== Drosophila melanogaster Sec61beta, Protein transport protein Sec61 subunit beta ==

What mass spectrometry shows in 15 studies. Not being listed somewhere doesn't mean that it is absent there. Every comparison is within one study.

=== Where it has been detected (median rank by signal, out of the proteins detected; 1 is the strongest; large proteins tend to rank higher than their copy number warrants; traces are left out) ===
* male accessory gland — no. 420 of 1500 (1 study)
* prepupa — no. 940 of 6900 (1 study)
* flight muscle — no. 560 of 2200 (1 study)
* whole body — no. 840 of 4900 (2 studies, 580 to 1100)
* midgut — no. 610 of 2400 (1 study)
* larva — no. 930 of 5100 (2 studies, 510 to 1400)
* testis — no. 1400 of 5700 (1 study)
* head — no. 1700 of 5300 (3 studies, 570 to 1800)
* S2R+ cells — no. 2400 of 4200 (1 study)

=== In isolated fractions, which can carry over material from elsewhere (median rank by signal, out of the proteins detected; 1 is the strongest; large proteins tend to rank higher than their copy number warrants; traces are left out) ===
* embryo, nucleus — no. 160 of 3600 (1 study)
* L2-4 cells, final pellet — no. 210 of 3300 (1 study)
* S2 cells, lipid droplets — no. 280 of 4100 (1 study)
* L2-4 cells, membranes — no. 340 of 3900 (1 study)
* L2-4 cells, soluble nuclear extract — no. 380 of 3800 (1 study)
* L2-4 cells, chromatin — no. 570 of 3400 (1 study)
* Kc167 cells, nucleus — no. 1100 of 3600 (1 study)

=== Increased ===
* whole third instar Drosophila melanogaster larvae | heterozygous atg2 mutation vs mtDNA mutator alone | 1.7x (n=4)
* Drosophila S2R+ cells | Fl(2)d knockdown vs lacZ control knockdown | 1.6x (n=4)

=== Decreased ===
* whole third instar Drosophila melanogaster larvae | POLγ exonuclease-deficient mtDNA mutator vs tamas wild-type control | 1.6x (n=4)